Title: VIT_13s0019g03350, Sedoheptulose-1,7-bisphosphatase, chloroplastic, Vitis vinifera [D7TMH3]

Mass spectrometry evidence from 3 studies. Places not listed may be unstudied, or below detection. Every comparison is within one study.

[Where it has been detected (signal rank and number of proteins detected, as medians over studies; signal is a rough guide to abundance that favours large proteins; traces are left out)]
* leaf [no. 18 of 2900 (1 study)]
* leaf (Vitis vinifera with Grapevine red blotch virus) [no. 19 of 3000 (1 study)]
* young leaf [no. 37 of 2400 (1 study)]
* young leaf (Vitis vinifera with Grapevine red blotch virus) [no. 43 of 2400 (1 study)]
* leaf petiole (Vitis vinifera with Grapevine red blotch virus) [no. 280 of 4000 (1 study)]
* leaf petiole [no. 280 of 3900 (1 study)]
* berry skin [no. 480 of 940 (1 study)]
* berry skin (Vitis vinifera with Vitis berlandieri with Vitis riparia) [no. 600 of 1000 (1 study)]

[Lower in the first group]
* veraison vs pre-veraison, in berry mesocarp of Niagara Rosada grapevine: quantified only in Pre-veraison (n=3)
* post-veraison vs pre-veraison, in berry mesocarp of Niagara Rosada grapevine: quantified only in Pre-veraison (n=3)